# TGGT1_247470 Nucleolar protein 56 in Toxoplasma gondii

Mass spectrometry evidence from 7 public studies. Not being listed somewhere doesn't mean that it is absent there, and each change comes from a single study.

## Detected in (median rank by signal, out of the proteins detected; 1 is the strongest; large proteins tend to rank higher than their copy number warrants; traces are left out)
- tachyzoites	#400 of 4400 (3 studies, 350 to 400)
- cultured cells	#370 of 2600 (1 study)

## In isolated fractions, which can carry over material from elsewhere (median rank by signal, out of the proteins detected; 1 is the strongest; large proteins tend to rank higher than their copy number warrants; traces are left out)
- tachyzoites, cytoskeleton	#97 of 980 (1 study)
- tachyzoites, secreted proteins	#160 of 610 (1 study)

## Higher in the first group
- Toxoplasma gondii infection vs uninfected — cultured human cells — quantified only in infected (n=6)